Title: MED23 (Mediator of RNA polymerase II transcription subunit 23), Homo sapiens [Q9ULK4] (entries 1 to 223 of 446)

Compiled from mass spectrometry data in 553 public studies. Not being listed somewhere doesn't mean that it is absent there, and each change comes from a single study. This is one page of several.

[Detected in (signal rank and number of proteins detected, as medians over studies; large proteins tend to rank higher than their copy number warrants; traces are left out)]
- vertebra bone marrow: #180 of 5400 (1 study)
- pelvis bone marrow: #330 of 5500 (1 study)
- skull: #340 of 5100 (1 study)
- vertebra: #410 of 5700 (1 study)
- pelvis: #420 of 5400 (1 study)
- skull bone marrow: #480 of 4300 (1 study)
- D283 Med cells: #990 of 9600 (1 study)
- TIG-3 cells: #1300 of 6700 (1 study)
- NCI-H1568 cells: #1400 of 7200 (1 study)
- GP2d cells: #1400 of 6200 (1 study)
- LM2 cells: #1600 of 7400 (1 study)
- NALM-6 cells: #1700 of 8100 (1 study)
- iPSC-derived midbrain progenitor cells: #1500 of 6700 (1 study)
- low-grade serous ovarian cancer cells: #1100 of 3400 (1 study)
- MDA-MB-231-LM2 cells: #1500 of 5600 (1 study)
- SK-BR-3 cells: #1600 of 5600 (1 study)
- N/TERT keratinocytes: #1500 of 4700 (1 study)
- OCI-Ly1 cells: #2000 of 7900 (1 study)
- Ewing sarcoma xenograft tumors (Homo sapiens with Mus musculus): #1700 of 5600 (1 study)
- Flp-In T-REx 293 cells: #2100 of 8300 (1 study)
- HCCLM3 cells: #1800 of 5800 (1 study)
- Merkel cell carcinoma xenograft tumor (Homo sapiens with Mus musculus): #2400 of 11000 (1 study)
- VM-Cub-1 cells: #1200 of 2400 (1 study)
- HBLAK cells: #1200 of 2400 (1 study)
- KYSE-270 cells: #2200 of 8300 (1 study)
- medulloblastoma tumor: #2200 of 8300 (1 study)
- TEX cells: #2000 of 6800 (1 study)
- NCI-H23 cells: #1900 of 6100 (2 studies, 1100 to 2700)
- CD34+ hematopoietic stem/progenitor cells: #2100 of 7000 (1 study)
- SW1710 cells: #1200 of 2500 (1 study)
- iPSC-derived neuronal cells: #2200 of 7600 (1 study)
- iPSC-derived neural cells: #2300 of 8300 (1 study)
- cervical squamous cell carcinoma cells: #2100 of 6300 (1 study)
- A549 cells (Homo sapiens with Human adenovirus C serotype 5): #2000 of 5600 (1 study)
- HEK293 Flp-In cells: #2500 of 8400 (1 study)
- MDA-MB-468 cells: #2200 of 6700 (3 studies, 1300 to 3400)
- SNU-C5 cells (Homo sapiens with Escherichia coli): #2600 of 9100 (1 study)
- A549-ACE2 cells (Homo sapiens with Severe acute respiratory syndrome-related coronavirus): #2100 of 5700 (1 study)
- N/TERT-1 keratinocytes: #2300 of 6900 (1 study)
- ARPE-19 cells: #2500 of 8300 (1 study)
- OVCAR-3 cells: #2600 of 8700 (2 studies, 2000 to 3300)
- cultured breast cell line: #2400 of 6900 (1 study)
- HT-1080 cells: #2600 of 8200 (3 studies, 2400 to 2600)
- SNU-423 cells: #2300 of 6600 (1 study)
- cultured cancer cells: #2600 of 8300 (1 study)
- PNT1A cells: #2100 of 5300 (1 study)
- Flp-In 293 cells: #2500 of 7700 (1 study)
- NCI-H660 cells: #2800 of 9500 (1 study)
- lymphoma cell lines: #2800 of 9100 (1 study)
- embryoid bodies: #2500 of 7200 (1 study)
- SNU-C5 cells: #2700 of 8000 (1 study)
- 293T cells (Homo sapiens with Severe acute respiratory syndrome coronavirus 2): #2600 of 7600 (1 study)
- MKL-1 cells (Homo sapiens with Merkel cell polyomavirus): #1900 of 3900 (1 study)
- SU.86.86 cells: #2700 of 7900 (1 study)
- OV81.2 cells: #2600 of 7200 (1 study)
- 293T cells: #2700 of 7600 (1 study)
- SEM cells: #2800 of 8100 (1 study)
- SaOS-2 cells: #2300 of 5400 (2 studies, 2200 to 2300)
- Ewing sarcoma cells: #2600 of 7300 (1 study)
- CD4+ CAR-T cells: #2200 of 5100 (1 study)
- HFFF2 cells (Homo sapiens with Human betaherpesvirus 5): #2600 of 6800 (1 study)
- MIA PaCa-2 cells: #2500 of 6500 (6 studies, 1800 to 2700)
- LS180 cells: #3300 of 11000 (1 study)
- C-28/I2 cells: #1900 of 3800 (1 study)
- Hep3B2.1-7 cells: #2600 of 6600 (1 study)
- COR-L24 cells: #2900 of 8500 (1 study)
- U2OS cells: #2600 of 6600 (12 studies, middle half 2300 to 3000)
- Huh7 cells (Homo sapiens with Severe acute respiratory syndrome coronavirus 2): #2800 of 7600 (1 study)
- A375R cells: #2400 of 5600 (1 study)
- A549 cells (Homo sapiens with Influenza A virus): #2900 of 8600 (3 studies, 2700 to 3400)
- SK-OV-3 cells: #2200 of 4800 (1 study)
- U937 cells: #2500 of 6100 (4 studies, 1200 to 3700)
- kidney tubules: #2300 of 5000 (1 study)
- T-REx-293 cells: #2700 of 7100 (2 studies, 2200 to 3200)
- melanoma cells: #2800 of 7400 (1 study)
- WaGa cells (Homo sapiens with Merkel cell polyomavirus): #2100 of 4200 (1 study)
- A549-ACE2 cells (Homo sapiens with Severe acute respiratory syndrome coronavirus 2): #2500 of 6000 (2 studies, 2000 to 3000)
- Huh7 cells (Homo sapiens with MERS coronavirus): #2700 of 6900 (1 study)
- blastocyst: #2500 of 5800 (1 study)
- BT-474 cells: #2600 of 6100 (3 studies, 1000 to 3100)
- medulloblastoma: #2900 of 7700 (2 studies, 2200 to 3600)
- iPS cells: #2800 of 7100 (2 studies, 2700 to 2800)
- keratinocytes: #2100 of 4000 (1 study)
- K562 cells: #2700 of 7000 (15 studies, middle half 2100 to 3600)
- A673 cells: #2500 of 5900 (2 studies, 2100 to 3000)
- organotypic epidermis: #2700 of 6700 (1 study)
- UM-UC-3 cells: #2100 of 4100 (2 studies, 1700 to 2600)
- H1299 cells: #2600 of 5900 (2 studies, 2400 to 2800)
- KGN cells: #2100 of 3800 (2 studies, 1800 to 2300)
- lentoid bodies: #3100 of 8700 (1 study)
- Jurkat cells: #2800 of 6800 (11 studies, middle half 2500 to 3400)
- NB1 cells: #3100 of 8300 (2 studies, 2600 to 3500)
- K029A cells: #2700 of 6600 (1 study)
- BT-20 cells: #3000 of 8100 (1 study)
- MEL202 R625G-DEG cells: #3000 of 7900 (1 study)
- peripheral blood leukemia cells: #2600 of 5600 (3 studies, 2500 to 2600)
- VCaP cells: #2700 of 6300 (2 studies, 2000 to 3400)
- OV231 cells: #2900 of 7200 (1 study)
- NCH82 cells: #1800 of 2600 (1 study)
- neural stem cells: #3200 of 8400 (2 studies, 2600 to 3700)
- bone marrow stromal stem cells: #2100 of 3700 (1 study)
- 2-cell embryo: #2700 of 6100 (1 study)
- cancer cell lines: #2800 of 6600 (1 study)
- T2 cells: #2400 of 4700 (1 study)
- induced pluripotent stem cells: #3100 of 7700 (14 studies, middle half 2600 to 4300)
- germinal vesicle oocytes: #2700 of 6000 (1 study)
- 1321N1 cells: #3700 of 11000 (1 study)
- gastric cancer cell lines: #3100 of 7500 (1 study)
- A549 cells (Homo sapiens with Influenza B virus): #2600 of 5300 (1 study)
- ovarian clear cell carcinoma cells: #2800 of 6100 (1 study)
- TT cells: #3200 of 8100 (1 study)
- PSN1 cells: #3400 of 8900 (1 study)
- hESC-derived organoids: #3000 of 7200 (1 study)
- LS1034 cells: #3200 of 7900 (1 study)
- AML blasts: #2700 of 5800 (2 studies, 2400 to 3100)
- Burkitt lymphoma tumor: #2500 of 4900 (1 study)
- SW1463 cells: #3400 of 8600 (1 study)
- LNCaP cells: #2800 of 6100 (4 studies, 2200 to 3300)
- peripheral blood AML blasts: #2700 of 5500 (1 study)
- U1 cells (Homo sapiens with Human immunodeficiency virus 1): #2900 of 6400 (1 study)
- skeletal muscle: #2600 of 5100 (1 study)
- glioma stem cells: #3100 of 7000 (3 studies, 1600 to 4400)
- embryonic stem cells: #3300 of 8000 (4 studies, 1600 to 4700)
- HAP1 cells: #3100 of 7100 (10 studies, middle half 2300 to 3700)
- cultured adipocytes: #2900 of 6000 (1 study)
- HaCaT cells: #3400 of 8400 (3 studies, 2900 to 3900)
- CD4+ T cells: #3200 of 7700 (2 studies, 2900 to 3600)
- HaCaT cells (Homo sapiens with Human alphaherpesvirus 1): #2800 of 5800 (1 study)
- hepatic progenitor cells: #2200 of 3400 (1 study)
- giant cell tumor of bone cells: #3100 of 7000 (1 study)
- HFFF-TERT fibroblasts (Homo sapiens with Human betaherpesvirus 5): #3100 of 7000 (2 studies, 2800 to 3400)
- QH cells: #2200 of 3500 (1 study)
- KM12 cells: #3100 of 6700 (1 study)
- MOLM-13 cells: #3300 of 7600 (2 studies)
- DLD-1 cells: #3100 of 6600 (5 studies, 1800 to 3900)
- osteosarcoma cells: #3200 of 7100 (1 study)
- LP-1 cells: #3400 of 8100 (1 study)
- Ramos cells: #3100 of 6700 (2 studies, 3000 to 3200)
- SK-MEL-28 cells: #3900 of 11000 (1 study)
- MCF-7 cells: #3200 of 7200 (13 studies, middle half 2300 to 3900)
- OE33 cells: #2800 of 5500 (1 study)
- HEK293T cells: #3000 of 6300 (27 studies, middle half 2300 to 3600)
- T-ALL cells: #3300 of 7500 (1 study)
- DAOY cells: #2900 of 5900 (2 studies, 2100 to 3700)
- urothelial tumoroids: #2400 of 3800 (1 study)
- SUM159PT cells: #3000 of 6000 (4 studies, 1400 to 3700)
- PEO1 cells: #3000 of 6300 (1 study)
- peripheral blood mononuclear cells: #2900 of 5500 (2 studies, 2300 to 3400)
- Huh7 cells: #3300 of 7300 (8 studies, middle half 2700 to 4100)
- PC-3 cells: #3100 of 6300 (6 studies, 1500 to 4700)
- fibroblasts (Homo sapiens with Human betaherpesvirus 5): #3200 of 6900 (1 study)
- SCaBER cells: #2800 of 5400 (1 study)
- HMC3 cells: #3500 of 8100 (2 studies, 2500 to 4400)
- HCT116 cells: #3100 of 6500 (20 studies, middle half 2800 to 3700)
- bone marrow mesenchymal stem cells: #3300 of 7100 (1 study)
- A549-ACE2 cells: #2900 of 5700 (3 studies, 2500 to 3600)
- MM.1S cells: #3200 of 6900 (4 studies, 2600 to 3600)
- MDA-MB-231 cells: #3200 of 6600 (11 studies, middle half 2400 to 4100)
- skin tumor: #3100 of 6500 (1 study)
- U251 cells: #3200 of 6600 (2 studies, 2500 to 3800)
- kidney: #3100 of 6400 (1 study)
- umbilical vein endothelial cells: #3200 of 6500 (1 study)
- pancreatic cancer cells: #3100 of 6300 (3 studies, 2500 to 3700)
- cerebral organoids: #3300 of 7200 (4 studies, 3000 to 4300)
- HCT-15 cells: #2900 of 5400 (1 study)
- GAMG cells: #3300 of 7000 (2 studies, 2600 to 4000)
- colon organoids: #2900 of 5400 (2 studies, 1500 to 4400)
- AC16 cells: #3200 of 6500 (2 studies, 3000 to 3400)
- ovarian tumor: #3400 of 7300 (3 studies, 3300 to 5500)
- iPSC-derived cardiac cells: #3300 of 6800 (1 study)
- EOL-1 cells: #3100 of 5900 (1 study)
- tonsil: #2800 of 5000 (1 study)
- Calu-3 cells (Homo sapiens with Severe acute respiratory syndrome coronavirus 2): #3400 of 7400 (3 studies, 3000 to 4600)
- OPM-2 cells: #3600 of 8100 (1 study)
- UT-7 cells: #3100 of 5900 (1 study)
- foreskin fibroblasts: #3400 of 7200 (1 study)
- HEK293 cells: #3400 of 7100 (28 studies, middle half 2800 to 3900)
- SET-2 cells: #3100 of 5900 (1 study)
- Caco-2 cells (Homo sapiens with Severe acute respiratory syndrome coronavirus 2): #3500 of 7400 (1 study)
- Mono-Mac-6 cells: #3100 of 6000 (1 study)
- rectal cancer: #2600 of 4000 (1 study)
- A-498 cells: #3500 of 7400 (1 study)
- HT-29 cells: #3700 of 8300 (4 studies, 3600 to 4200)
- SKOV3-IP1 cells: #3200 of 6300 (1 study)
- MM6 cells: #3100 of 5900 (1 study)
- T47D cells: #3000 of 5600 (1 study)
- SD-1 cells: #3100 of 5700 (1 study)
- MV4-11 cells: #3400 of 7000 (4 studies, 3400 to 4200)
- MNT-1 cells: #3100 of 5800 (2 studies, 2000 to 4200)
- OCI-AML2 cells: #3200 of 6100 (1 study)
- HepG2 cells: #3500 of 7400 (12 studies, middle half 3000 to 3800)
- 22Rv1 cells: #3200 of 6000 (5 studies, 1500 to 4300)
- NCI-H929 cells: #3800 of 8500 (1 study)
- Kasumi-1 cells: #3200 of 5900 (1 study)
- A375 cells: #3200 of 6100 (9 studies, middle half 2700 to 3500)
- hTERT RPE-1 cells: #3600 of 7800 (2 studies, 2800 to 4500)
- JJN-3 cells: #3800 of 8400 (1 study)
- HMy2.C1R cells: #3600 of 7700 (1 study)
- prostate cancer cells: #3800 of 8400 (2 studies, 3400 to 4200)
- naive pluripotent stem cells: #2700 of 4300 (1 study)
- EA.hy926 cells: #3700 of 7900 (2 studies, 3300 to 4100)
- OCI-AML5 cells: #3200 of 5900 (1 study)
- fibroblasts (Homo sapiens with Murine respirovirus): #3600 of 7300 (1 study)
- cholangiocytes: #3600 of 7500 (1 study)
- fibroblasts: #3600 of 7300 (3 studies, 2500 to 3900)
- SH-SY5Y cells: #3700 of 8000 (10 studies, middle half 2700 to 4400)
- RKO cells: #3500 of 7100 (4 studies, 2100 to 4300)
- CHME3 cells: #2600 of 3800 (1 study)
- skin fibroblasts: #2700 of 4100 (1 study)
- kidney tubular epithelial cells: #4000 of 9200 (1 study)
- A431 cells: #3700 of 8000 (2 studies, 3200 to 4300)
- KBM-7 cells: #3600 of 7500 (1 study)
- HL-60 cells: #3200 of 5700 (3 studies, 2000 to 3700)
- RS4;11 cells: #3200 of 5800 (1 study)
- leukemic stem/progenitor cells: #3700 of 7800 (1 study)
- HFF-1 cells (Homo sapiens with Human betaherpesvirus 5): #3000 of 5100 (1 study)
- GSC456 glioblastoma stem cells: #3500 of 7000 (1 study)
- KG-1a cells: #3300 of 6000 (1 study)
- iPSC-derived cardiomyocytes: #3900 of 8600 (2 studies, 3700 to 4200)
- PLB-985 cells: #3300 of 5900 (1 study)
- ML-2 cells: #3300 of 5800 (1 study)
- NIH:OVCAR-3 cells: #3000 of 4900 (1 study)
- NB4 cells: #3300 of 6000 (1 study)